DnaJ homolog subfamily A member 1 (Dnaja1) in Mus musculus (entries 1 to 263 of 526)

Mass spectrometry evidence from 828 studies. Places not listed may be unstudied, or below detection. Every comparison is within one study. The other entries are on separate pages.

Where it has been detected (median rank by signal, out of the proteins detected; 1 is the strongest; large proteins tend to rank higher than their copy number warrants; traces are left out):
  E0771 cells [rank 61 of 6000 (1 study)]
  lung adenocarcinoma cells [rank 150 of 5500 (1 study)]
  retinal progenitor cells [rank 230 of 4700 (1 study)]
  blastocyst [rank 230 of 4200 (5 studies, 170 to 1300)]
  morula [rank 180 of 2400 (4 studies, 130 to 310)]
  embryo head [rank 330 of 7400 (1 study)]
  B16-F10 cells [rank 370 of 7400 (1 study)]
  oocytes and preimplantation embryos [rank 230 of 2600 (1 study)]
  blood progenitor cells [rank 440 of 8300 (1 study)]
  Pfa1 cells [rank 320 of 4100 (1 study)]
  Hoxb8 progenitor cells [rank 340 of 4800 (1 study)]
  full-grown oocytes [rank 280 of 3200 (2 studies, 270 to 300)]
  cortical neurons (Mus musculus with West Nile virus) [rank 350 of 4800 (1 study)]
  spermatogonia [rank 390 of 5900 (2 studies, 260 to 520)]
  MutuDC cells [rank 410 of 6400 (1 study)]
  liver sinusoidal endothelial cells [rank 420 of 6500 (1 study)]
  mini-oocytes [rank 420 of 6000 (1 study)]
  Neuro-2a cells [rank 390 of 5200 (4 studies, 240 to 680)]
  neural stem cells [rank 340 of 4000 (3 studies, 260 to 540)]
  colon epithelium (Mus musculus with Citrobacter rodentium) [rank 440 of 6300 (1 study)]
  germinal vesicle oocytes [rank 340 of 3800 (2 studies, 330 to 350)]
  head [rank 420 of 5800 (1 study)]
  induced regulatory T cells [rank 360 of 3800 (1 study)]
  embryo [rank 430 of 5400 (2 studies, 410 to 460)]
  round spermatids [rank 470 of 6100 (2 studies, 460 to 480)]
  posterior presomitic mesoderm [rank 530 of 7400 (1 study)]
  Ba/F3 cells [rank 440 of 4900 (3 studies, 350 to 510)]
  fetal liver HSPCs [rank 380 of 3800 (1 study)]
  8-cell embryo [rank 280 of 1900 (4 studies, 220 to 390)]
  brainstem [rank 450 of 5000 (2 studies, 120 to 770)]
  KPK cells [rank 390 of 3700 (1 study)]
  CLU177 cells [rank 420 of 4100 (1 study)]
  MII oocytes [rank 410 of 3800 (4 studies, 220 to 730)]
  NSC-34 cells [rank 530 of 6300 (1 study)]
  somites [rank 580 of 7500 (1 study)]
  kidney medullary cells [rank 440 of 4200 (1 study)]
  bone marrow inflammatory monocytes [rank 550 of 6700 (1 study)]
  cultured hippocampal neurons [rank 450 of 4400 (1 study)]
  anterior presomitic mesoderm [rank 600 of 7500 (1 study)]
  pancreatic epithelial cells [rank 520 of 5400 (1 study)]
  CD8+ T cells [rank 570 of 6500 (15 studies, middle half 500 to 690)]
  activated CD4+ T cells [rank 490 of 4600 (2 studies, 450 to 530)]
  preCFU-E bone marrow progenitors [rank 490 of 4400 (1 study)]
  renal proximal tubule cells [rank 340 of 2000 (1 study)]
  late 2-cell embryo [rank 560 of 5200 (2 studies, 480 to 630)]
  CD4+ T cells [rank 600 of 6100 (9 studies, middle half 530 to 740)]
  iKras PDAC cells [rank 550 of 5100 (1 study)]
  embryonic stem cells [rank 550 of 4900 (26 studies, middle half 380 to 640)]
  thymus [rank 700 of 7800 (3 studies, 690 to 760)]
  1-cell embryo [rank 350 of 2000 (2 studies, 320 to 380)]
  pluripotent stem cells [rank 680 of 7000 (1 study)]
  spleen T cells [rank 470 of 3300 (1 study)]
  LSK hematopoietic stem and progenitor cells [rank 320 of 1500 (1 study)]
  IMG microglial cells [rank 730 of 7700 (2 studies, 540 to 910)]
  ML-1 cells [rank 690 of 7000 (1 study)]
  spinal cord stem cell cultures [rank 580 of 4900 (1 study)]
  activated B cells [rank 740 of 7800 (2 studies, 610 to 860)]
  small cell lung cancer cells [rank 640 of 5700 (1 study)]
  4-cell embryo [rank 350 of 1700 (4 studies, 240 to 510)]
  Th2 cells [rank 710 of 7200 (2 studies, 590 to 830)]
  late 1-cell embryo [rank 620 of 5200 (2 studies, 540 to 700)]
  primary neurons [rank 820 of 9200 (1 study)]
  KP-1 cells [rank 520 of 3600 (1 study)]
  preMegE bone marrow progenitors [rank 560 of 4200 (1 study)]
  metaphase II oocytes [rank 350 of 1600 (1 study)]
  MPC3 cells [rank 440 of 2500 (1 study)]
  tenocytes [rank 700 of 6200 (1 study)]
  neuroblastoma tumor [rank 830 of 8200 (2 studies, 570 to 1100)]
  lung tumor [rank 650 of 5000 (2 studies, 640 to 660)]
  NCU10K cells [rank 550 of 3600 (1 study)]
  fibroblasts [rank 740 of 6400 (2 studies, 430 to 1000)]
  primary myoblasts [rank 660 of 5000 (2 studies, 520 to 800)]
  lens [rank 520 of 3100 (2 studies, 490 to 540)]
  lineage-negative bone marrow cells [rank 590 of 4000 (1 study)]
  C2C12 cells [rank 730 of 6100 (2 studies, 610 to 840)]
  B16 cells [rank 700 of 5600 (1 study)]
  CGR8 cells [rank 730 of 6000 (1 study)]
  hippocampal neurons [rank 810 of 7300 (2 studies, 790 to 820)]
  embryonic fibroblasts [rank 660 of 4800 (26 studies, middle half 530 to 830)]
  Hepa 1-6 cells [rank 750 of 6100 (2 studies, 720 to 780)]
  testis [rank 690 of 5200 (9 studies, middle half 530 to 800)]
  gastruloids [rank 680 of 5000 (1 study)]
  naive CD8+ T cells [rank 670 of 4700 (2 studies, 210 to 1100)]
  CT26 cells [rank 450 of 2100 (1 study)]
  hematopoietic progenitor cells [rank 790 of 6600 (1 study)]
  2-cell embryo [rank 420 of 1800 (2 studies, 400 to 440)]
  intestinal organoids [rank 660 of 4600 (3 studies, 640 to 1200)]
  pancreatic cancer organoids [rank 700 of 5100 (1 study)]
  T cells [rank 700 of 5100 (4 studies, 470 to 1800)]
  pre-B cells [rank 540 of 3000 (2 studies, 430 to 660)]
  pericytes [rank 710 of 5000 (1 study)]
  mixed forebrain culture [rank 580 of 3300 (1 study)]
  gastric epithelial cells [rank 670 of 4400 (1 study)]
  cortical neurons [rank 710 of 4900 (9 studies, middle half 470 to 1000)]
  cardiac endothelial cells [rank 470 of 2100 (1 study)]
  spinal cord neural stem cells [rank 750 of 5400 (1 study)]
  hippocampal CA pyramidal cell layer [rank 630 of 3800 (1 study)]
  embryonic cerebral cortex [rank 810 of 6200 (2 studies, 460 to 1200)]
  frontal cortex [rank 760 of 5400 (2 studies, 530 to 1000)]
  LM3 cells [rank 790 of 5800 (1 study)]
  ventral tegmental area [rank 600 of 3200 (1 study)]
  Th17 cells [rank 710 of 4600 (2 studies, 480 to 950)]
  cytotoxic T cells [rank 860 of 6600 (5 studies, 510 to 930)]
  pancreatic cancer cells [rank 890 of 7100 (1 study)]
  T-cell blasts [rank 680 of 4100 (1 study)]
  RAW264.7 cells (Mus musculus with Streptococcus suis) [rank 570 of 2800 (1 study)]
  bone marrow pro/pre-B cells [rank 700 of 4200 (1 study)]
  dorsal root ganglion [rank 960 of 7900 (3 studies, 750 to 1600)]
  hematopoietic stem cells [rank 760 of 4900 (2 studies, 710 to 810)]
  activated splenocytes [rank 780 of 5000 (1 study)]
  AML cells [rank 820 of 5600 (1 study)]
  neocortex [rank 790 of 5100 (1 study)]
  oocytes [rank 500 of 2000 (8 studies, middle half 440 to 740)]
  forearm bone [rank 890 of 6400 (1 study)]
  Pfa1 embryonic fibroblasts [rank 490 of 1900 (1 study)]
  MEF cells [rank 810 of 5100 (1 study)]
  naive CD4+ T cells [rank 700 of 3800 (3 studies, 460 to 1400)]
  cerebral microvessels [rank 550 of 2300 (1 study)]
  GT1-7 cells [rank 700 of 3700 (1 study)]
  cerebral cortex [rank 780 of 4500 (15 studies, middle half 650 to 980)]
  osteoclasts [rank 680 of 3400 (1 study)]
  lymph node T cells [rank 980 of 7000 (1 study)]
  Paneth cells [rank 790 of 4600 (1 study)]
  colon epithelial cells [rank 810 of 4700 (5 studies, 470 to 1600)]
  B cells [rank 920 of 6000 (3 studies, 710 to 980)]
  striatum [rank 820 of 4700 (11 studies, middle half 730 to 1100)]
  MIN6 cells [rank 890 of 5600 (2 studies, 400 to 1400)]
  leukemia stem cells [rank 930 of 6100 (2 studies, 480 to 1400)]
  glomeruli [rank 1200 of 9700 (1 study)]
  BMA3.1A7 cells [rank 900 of 5500 (1 study)]
  podocytes [rank 900 of 5500 (2 studies, 710 to 1100)]
  J774A.1 cells [rank 690 of 3200 (2 studies, 260 to 1100)]
  Paneth cells (Mus musculus with Salmonella enterica) [rank 840 of 4600 (1 study)]
  liver endothelial cells [rank 800 of 4100 (1 study)]
  intestine [rank 980 of 6000 (4 studies, 400 to 2300)]
  spleen B cells [rank 970 of 5900 (2 studies, 860 to 1100)]
  pelvis [rank 1000 of 6100 (1 study)]
  BV-2 cells [rank 1000 of 6000 (5 studies, 620 to 1300)]
  TtT/GF cells [rank 570 of 2000 (1 study)]
  glomerulus [rank 840 of 4200 (5 studies, 460 to 1700)]
  neural progenitor cells [rank 640 of 2400 (3 studies, 390 to 660)]
  pancreatic islets [rank 1000 of 5700 (6 studies, 690 to 1400)]
  NIH-3T3 cells [rank 880 of 4300 (9 studies, middle half 700 to 1200)]
  cortical cultures (Mus musculus with Human alphaherpesvirus 1) [rank 860 of 4100 (1 study)]
  liver [rank 900 of 4500 (95 studies, middle half 730 to 1100)]
  hippocampus [rank 880 of 4200 (43 studies, middle half 740 to 1100)]
  AML12 cells [rank 870 of 4100 (3 studies, 420 to 1200)]
  dentate gyrus granule cell layer [rank 830 of 3700 (1 study)]
  prefrontal cortex [rank 1000 of 5600 (4 studies, 820 to 1300)]
  cortico-hippocampal neurons [rank 860 of 3800 (1 study)]
  cortical astrocytes [rank 860 of 3900 (2 studies, 530 to 1200)]
  cortical cultures [rank 910 of 4200 (1 study)]
  spleen [rank 1100 of 6300 (12 studies, middle half 900 to 1300)]
  natural killer cells [rank 950 of 4600 (2 studies, 790 to 1100)]
  J774A.1 cells (Mus musculus with Mycobacterium smegmatis) [rank 290 of 430 (1 study)]
  N9 microglia [rank 1100 of 6300 (1 study)]
  femur [rank 1100 of 6200 (1 study)]
  Hoxb8-derived neutrophils [rank 890 of 3900 (1 study)]
  bEnd.3 cells [rank 1000 of 5300 (2 studies, 790 to 1300)]
  thalamus [rank 1000 of 5200 (2 studies, 960 to 1100)]
  brain endothelial cells [rank 940 of 4300 (5 studies, 540 to 1900)]
  forebrain [rank 990 of 4700 (2 studies, 800 to 1200)]
  intestinal epithelial cells [rank 1200 of 7300 (1 study)]
  forebrain excitatory neurons [rank 990 of 4700 (1 study)]
  mIMCD-3 cells [rank 1000 of 5100 (2 studies, 800 to 1300)]
  adipose tissue [rank 1200 of 6500 (1 study)]
  hypothalamus [rank 920 of 3900 (9 studies, middle half 720 to 1100)]
  brain [rank 980 of 4400 (45 studies, middle half 820 to 1300)]
  cerebellum [rank 890 of 3600 (11 studies, middle half 740 to 1000)]
  RAW264.7 cells [rank 1000 of 4900 (5 studies, 870 to 1300)]
  peritoneal exudate cells [rank 1000 of 4700 (1 study)]
  neural retina [rank 1200 of 6200 (2 studies, 1000 to 1400)]
  immortalized bone marrow-derived macrophages [rank 1000 of 4400 (5 studies, 540 to 1100)]
  cortical thymic epithelial cells [rank 820 of 2900 (1 study)]
  lung fibroblasts [rank 1300 of 7100 (1 study)]
  Y1 cells [rank 890 of 3400 (1 study)]
  glomerular endothelial cells [rank 970 of 4000 (1 study)]
  immortalized macrophages [rank 900 of 3400 (2 studies, 640 to 1200)]
  type II pneumocytes [rank 620 of 1600 (1 study)]
  olfactory bulb [rank 930 of 3600 (3 studies, 570 to 1500)]
  peripheral nerve [rank 840 of 2900 (1 study)]
  activated T cells [rank 740 of 2300 (1 study)]
  muscle satellite cells [rank 810 of 2700 (1 study)]
  pancreas [rank 1300 of 7000 (3 studies, 1100 to 1300)]
  jejunum [rank 1100 of 4500 (4 studies, 560 to 1600)]
  epididymal white adipose tissue [rank 1100 of 4800 (5 studies, 680 to 1500)]
  primary hepatocytes [rank 1100 of 4900 (2 studies, 1000 to 1200)]
  bone marrow monocytes [rank 1000 of 4100 (1 study)]
  bone marrow-derived macrophages [rank 1100 of 5100 (11 studies, middle half 1000 to 1400)]
  cortex [rank 920 of 3400 (4 studies, 490 to 4500)]
  LLC cells [rank 1200 of 5500 (1 study)]
  hepatocytes [rank 1000 of 3900 (5 studies, 610 to 1200)]
  Hoxb8-derived macrophages [rank 1100 of 5100 (2 studies, 900 to 1400)]
  bone marrow-derived dendritic cells (Mus musculus with Murine coronavirus) [rank 810 of 2600 (1 study)]
  brown adipose tissue [rank 1100 of 4300 (11 studies, middle half 970 to 1400)]
  mammary tumor cells [rank 860 of 2800 (2 studies, 440 to 1300)]
  ileum [rank 1000 of 3800 (2 studies, 960 to 1100)]
  mesangial cells [rank 970 of 3500 (1 study)]
  cecal submucosal edema [rank 750 of 2100 (1 study)]
  cancer-associated fibroblasts [rank 1200 of 5500 (1 study)]
  muscle stem cells [rank 1300 of 5900 (2 studies, 850 to 1700)]
  splenic CD4+ T cells [rank 690 of 1700 (1 study)]
  Renca cells [rank 510 of 920 (1 study)]
  colon absorptive progenitor cells [rank 680 of 1600 (1 study)]
  corpus callosum [rank 1200 of 5100 (2 studies, 1200 to 1300)]
  γδT17 cells [rank 1300 of 6100 (1 study)]
  ovary [rank 1400 of 6900 (2 studies, 1100 to 1700)]
  lung tumor-derived cells [rank 730 of 1800 (1 study)]
  C2C12 myoblasts [rank 710 of 1700 (1 study)]
  liver-recruited macrophages [rank 1200 of 4600 (1 study)]
  motor cortex [rank 790 of 2100 (1 study)]
  thoracic aorta [rank 1500 of 7900 (1 study)]
  distal colon [rank 1300 of 6000 (1 study)]
  tail tendon [rank 840 of 2300 (1 study)]
  proximal colon [rank 1300 of 5900 (1 study)]
  colon crypt stem cells [rank 700 of 1600 (1 study)]
  kidney [rank 1200 of 5100 (26 studies, middle half 970 to 1600)]
  cardiac outflow tract [rank 1400 of 6200 (1 study)]
  small intestine epithelium [rank 1100 of 4200 (2 studies, 1100 to 1200)]
  macrophages [rank 1300 of 5500 (2 studies, 1000 to 1600)]
  hepatocellular carcinoma tumor [rank 590 of 1100 (1 study)]
  visceral adipose tissue [rank 1400 of 6300 (2 studies)]
  blood myeloid cells [rank 1400 of 6000 (1 study)]
  bone marrow [rank 1200 of 4400 (4 studies, 810 to 1700)]
  sciatic nerve [rank 1300 of 5500 (6 studies, 830 to 2000)]
  retina [rank 1200 of 4400 (13 studies, middle half 1100 to 1300)]
  Hoxb8-FL cells [rank 930 of 2600 (1 study)]
  alveolar macrophages [rank 1200 of 4000 (1 study)]
  calvarial osteoblasts [rank 1300 of 4800 (1 study)]
  astrocytes [rank 1500 of 6800 (2 studies, 1100 to 1900)]
  midbrain [rank 1300 of 5100 (1 study)]
  cecum [rank 1200 of 4200 (1 study)]
  hepatoma cells [rank 1700 of 8600 (1 study)]
  Purkinje cells [rank 970 of 2600 (1 study)]
  gonadal adipose tissue [rank 1500 of 6400 (1 study)]
  marginal zone B cells [rank 1300 of 4900 (1 study)]
  splenic marginal zone B cells [rank 1300 of 4900 (1 study)]
  calvaria [rank 1300 of 4600 (1 study)]
  lymph node fibroblastic reticular cells [rank 1000 of 2800 (1 study)]
  lung [rank 1400 of 5400 (20 studies, middle half 1100 to 1700)]
  reprogrammed hepatocytes [rank 1200 of 3800 (1 study)]
  microglia [rank 1400 of 5600 (10 studies, middle half 1100 to 2000)]
  spinal cord [rank 1100 of 3300 (5 studies, 820 to 1300)]
  heart endothelial cells [rank 560 of 820 (1 study)]
  blood basophils [rank 1200 of 3700 (1 study)]
  reticulocytes [rank 870 of 2000 (1 study)]
  peritoneal mast cells [rank 1300 of 4700 (1 study)]
  spermatocytes [rank 1600 of 7000 (1 study)]
  skin fibroblasts [rank 1400 of 5400 (1 study)]
  gonadal white adipocytes [rank 1700 of 7600 (1 study)]
  synovial fluid cells [rank 1100 of 3100 (1 study)]
  colon secretory progenitor cells [rank 660 of 1100 (1 study)]
  cultured microglia [rank 1700 of 7000 (1 study)]
  lung endothelial cells [rank 600 of 900 (1 study)]
  colon [rank 1200 of 3300 (12 studies, middle half 990 to 1200)]
  small intestine [rank 1600 of 6000 (2 studies, 1300 to 1900)]
  C2C12 myotubes [rank 1300 of 3800 (3 studies, 500 to 1500)]
  3T3-L1 adipocytes [rank 1100 of 3000 (1 study)]
  subcutaneous adipose tissue [rank 1700 of 6200 (2 studies, 1500 to 1800)]
  bone marrow-derived macrophages (Mus musculus with Mycobacterium avium) [rank 980 of 2100 (1 study)]
  colon (Mus musculus with Citrobacter rodentium) [rank 1500 of 4700 (1 study)]
  skeletal muscle fibers [rank 860 of 1700 (2 studies, 740 to 980)]
  stomach [rank 1900 of 7700 (3 studies, 1100 to 2000)]